## Ear skin lipids in 10-week-old Jak1 gain-of-function (Spade) versus wild-type mice [1-145 of 291]

Ears of 10-week-old Spade mice, which have established atopic-like dermatitis driven by a constitutively active Jak1, were compared with wild-type ears of the same age. Lipids were profiled by untargeted LC-MS/MS. By this age the skin shows epidermal hyperplasia, serum IgE is raised and Th2 cytokines are increased.

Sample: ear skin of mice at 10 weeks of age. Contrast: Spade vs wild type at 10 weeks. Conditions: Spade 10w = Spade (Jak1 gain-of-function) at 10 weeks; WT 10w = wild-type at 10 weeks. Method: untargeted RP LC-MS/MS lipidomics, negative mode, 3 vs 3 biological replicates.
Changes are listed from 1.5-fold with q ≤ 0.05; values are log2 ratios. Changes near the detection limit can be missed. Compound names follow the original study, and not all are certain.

Of 475 compounds tested, 136 were higher and 155 lower in “Spade 10w” than in “WT 10w”.

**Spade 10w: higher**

| Name | Log2 fold change | q |
| --- | --- | --- |
| FAHFA 20:4/18:1 | +4.9 | 0.0001 |
| Cer 16:1;O2/22:0;O | +3.9 | 2e-05 |
| LPS 18:2 | +3.9 | 0.0002 |
| FA 20:1 | +3.7 | 0.001 |
| Cer 18:0;O3/32:2 | +3.5 | 5e-05 |
| FA 24:2 | +3.2 | 0.0001 |
| CerEOS 62:1 | +3.1 | 0.0001 |
| LPS 18:0 | +3.0 | 0.0009 |
| Cer 18:1;O2/32:1 | +3.0 | 2e-05 |
| CerEOS 70:5 | +3.0 | 2e-05 |
| Cer 18:1;O2/18:2 | +2.9 | 4e-05 |
| FA 26:2 | +2.9 | 0.0002 |
| Cer 18:0;O3/24:0;O | +2.8 | 5e-05 |
| FA 22:2 | +2.8 | 0.0003 |
| Cer 18:1;O2/16:0 | +2.7 | 8e-05 |
| Cer 18:1;O2/22:0;O | +2.7 | 4e-05 |
| PG 22:6_22:6 | +2.6 | 3e-05 |
| Cer 18:1;O2/34:2 | +2.6 | 7e-05 |
| Cer 17:1;O2/20:0;O | +2.5 | 6e-05 |
| Cer 18:1;O2/20:0 | +2.5 | 2e-05 |
| Cer 18:1;O2/20:0;O | +2.5 | 2e-05 |
| CerEOS 68:4 | +2.5 | 6e-05 |
| FA 20:3 | +2.5 | 0.0003 |
| FA 24:1 | +2.4 | 5e-05 |
| PG 22:5_22:6 | +2.3 | 6e-05 |
| Cer 18:1;O2/34:1 | +2.3 | 3e-05 |
| Cer 18:0;O3/20:0 | +2.2 | 3e-05 |
| FA 22:6 | +2.2 | 0.0003 |
| PE P-20:0/20:4 | +2.2 | 0.0003 |
| Cer 18:0;O2/16:0 | +2.1 | 0.0008 |
| Cer 17:1;O2/20:0 | +2.1 | 2e-05 |
| Cer 18:1;O2/24:2 | +2.1 | 0.0006 |
| Cer 18:1;O2/36:2 | +2.1 | 4e-05 |
| FA 22:0 | +2.1 | 0.002 |
| Cer 18:1;O2/30:1 | +2.1 | 0.0005 |
| LPC 18:2 | +2.1 | 0.0007 |
| FA 20:2 | +2.0 | 0.0003 |
| Cer 18:0;O3/26:1;O | +2.0 | 0.0002 |
| HexCer 18:1;O2/16:0 | +2.0 | 0.0001 |
| PG 20:5_22:6 | +2.0 | 0.0001 |
| LPC 20:4 | +2.0 | 0.0004 |
| Cer 18:0;O3/20:0;O | +1.9 | 0.0002 |
| LPC 22:1 | +1.9 | 0.0002 |
| LPI 18:0 | +1.8 | 5e-05 |
| FA 22:5 | +1.8 | 0.001 |
| LPC 14:0 | +1.8 | 0.0001 |
| FA 23:1 | +1.8 | 0.0009 |
| PC P-18:0/18:2 | +1.8 | 0.002 |
| SM 22:2;O2/20:0 | +1.8 | 0.0009 |
| LPC 22:6 | +1.8 | 0.001 |
| Cer 18:1;O2/28:1 | +1.8 | 0.0002 |
| Cer 18:1;O2/24:1 | +1.8 | 0.0003 |
| Cer 18:1;O2/20:1 | +1.8 | 0.0001 |
| PG 20:4_22:6 | +1.8 | 9e-05 |
| Cer 18:2;O2/16:0 | +1.7 | 0.0005 |
| LPS 22:6 | +1.7 | 0.001 |
| LPS 18:1 | +1.6 | 0.001 |
| PI 16:1_20:4 | +1.6 | 0.002 |
| FA 21:1 | +1.5 | 0.008 |
| PG 18:2_22:6 | +1.5 | 0.0001 |
| LPE 18:2 | +1.5 | 0.002 |
| Cer 18:1;O2/16:0;O | +1.4 | 4e-05 |
| Cer 18:1;O2/34:1;O | +1.4 | 0.0003 |
| Cer 18:1;O2/18:0;O | +1.4 | 0.0001 |
| LPI 18:2 | +1.4 | 0.0006 |
| Cer 18:1;O2/22:1 | +1.4 | 0.0006 |
| HexCer 20:2;O2/24:0 | +1.4 | 0.0002 |
| Cer 17:0;O3/20:0 | +1.4 | 0.0002 |
| LPC 24:1 | +1.4 | 0.0003 |

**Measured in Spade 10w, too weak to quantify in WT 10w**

| Name | Replicates detected |
| --- | --- |
| FA 20:5 | 3/3 |
| Cer 18:0;O3/32:1 | 3/3 |
| FA 21:0 | 3/3 |

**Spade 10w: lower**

| Compound | Log2 fold change | q |
| --- | --- | --- |
| Cer 17:0;O2/26:0 | -4.3 | 3e-05 |
| Cer 17:0;O2/28:0 | -3.8 | 4e-05 |
| FAHFA 18:2/26:0 | -3.6 | 3e-05 |
| FAHFA 18:2/24:0 | -3.6 | 3e-05 |
| CerEOS 61:3 | -3.2 | 0.0003 |
| Cer 18:0;O2/26:0 | -3.2 | 0.0001 |
| Cer 17:1;O2/26:0;O | -2.9 | 0.0001 |
| Cer 17:0;O2/24:0 | -2.9 | 2e-05 |
| FA 26:0 | -2.8 | 6e-05 |
| Cer 16:0;O2/16:0;O | -2.7 | 3e-05 |
| Cer 17:1;O2/28:0;O | -2.5 | 0.0002 |
| Cer 16:1;O2/26:0;O | -2.5 | 6e-05 |
| Cer 16:0;O2/26:0 | -2.4 | 4e-05 |
| Cer 17:1;O2/26:0 | -2.4 | 6e-05 |
| Cer 17:0;O2/26:0;O | -2.4 | 3e-05 |
| CerEOS 73:4 | -2.3 | 2e-05 |
| FA 27:0 | -2.3 | 6e-05 |
| PE 16:1_16:1 | -2.2 | 9e-05 |
| CerEOS 73:5 | -2.2 | 0.0002 |
| Cer 17:0;O2/16:0;O | -2.2 | 2e-05 |
| Cer 18:1;O2/26:0;O | -2.2 | 0.0004 |
| CerEOS 71:3 | -2.2 | 0.0002 |
| FA 25:0 | -2.2 | 4e-05 |
| PC 17:0_18:1 | -2.1 | 2e-05 |
| OAHFA 18:1/40:1 | -2.1 | 4e-05 |
| FAHFA 18:2/30:0 | -2.1 | 0.0004 |
| PE 17:1_18:1 | -2.0 | 3e-05 |
| CerEOS 69:3 | -2.0 | 0.0001 |
| FAHFA 18:2/36:0 | -2.0 | 0.0002 |
| CerEOS 62:3 | -1.9 | 0.005 |
| Cer 18:0;O3/17:0;O | -1.9 | 0.0001 |
| FA 37:1 | -1.8 | 0.0001 |
| Cer 17:1;O2/32:0;O | -1.8 | 0.0005 |
| Cer 18:2;O2/26:0;O | -1.8 | 0.0005 |
| PE 16:1_18:1 | -1.8 | 0.0003 |
| CerEOS 67:3 | -1.8 | 6e-05 |
| FA 38:1 | -1.7 | 0.0001 |
| FA 28:0 | -1.7 | 0.0002 |
| CerEOS 63:3 | -1.7 | 0.01 |
| FAHFA 18:2/31:0 | -1.7 | 0.0004 |
| FAHFA 18:2/36:1 | -1.7 | 9e-05 |
| FAHFA 18:2/38:1 | -1.7 | 7e-05 |
| FAHFA 18:2/32:0 | -1.6 | 0.0006 |
| PE 18:1_18:1 | -1.6 | 7e-05 |
| CerEOS 72:3 | -1.6 | 0.001 |
| CerEOS 71:4 | -1.6 | 0.0002 |
| FA 39:1 | -1.6 | 0.0002 |
| SM 14:0;O2/19:1 | -1.5 | 4e-05 |
| PE 18:1_19:1 | -1.5 | 0.0002 |
| Cer 16:1;O2/16:0;O | -1.5 | 3e-05 |
| FAHFA 18:2/37:1 | -1.5 | 0.0005 |
| FAHFA 18:2/34:0 | -1.5 | 0.0003 |
| FA 41:1 | -1.5 | 0.0007 |
| CerEOS 74:4 | -1.4 | 0.002 |
| CerEOS 71:5 | -1.4 | 0.002 |
| Cer 18:0;O3/16:0 | -1.4 | 0.0005 |
| PC 26:0_18:1 | -1.4 | 0.0002 |
| PE 24:0_20:4 | -1.4 | 9e-05 |
| Cer 17:1;O2/24:0 | -1.4 | 7e-05 |
| PC 25:0_18:1 | -1.4 | 0.0008 |
| FA 44:1 | -1.4 | 0.0002 |
| PS 22:5_22:6 | -1.4 | 0.0002 |
| PI 16:0_16:1 | -1.3 | 0.0001 |
| Cer 18:0;O3/16:0;O | -1.3 | 0.0005 |
| FAHFA 18:2/28:0 | -1.3 | 0.02 |
| PS 22:6_22:6 | -1.3 | 0.0004 |
| CerEOS 65:3 | -1.3 | 0.003 |
| PE P-16:0/16:1 | -1.3 | 0.0001 |

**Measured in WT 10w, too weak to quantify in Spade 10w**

| Compound | Replicates detected |
| --- | --- |
| Cer 18:0;O2/28:0 | 3/3 |
| Cer 18:1;O2/28:0;O | 3/3 |
| Cer 17:0;O2/30:0 | 3/3 |
| Cer 17:1;O2/30:0;O | 3/3 |
| PC 24:0_20:4 | 3/3 |

Many lipid classes shift. Free polyunsaturated fatty acids rise: FA 20:3 and FA 22:6 increase about 5-fold, and FA 20:5 is detected only in Spade ears. Very-long-chain saturated fatty acids (C25:0–C27:0) and dihydroceramides fall. The ear is inflamed and hyperplastic at this stage, so some changes likely reflect infiltrating immune cells and altered tissue composition.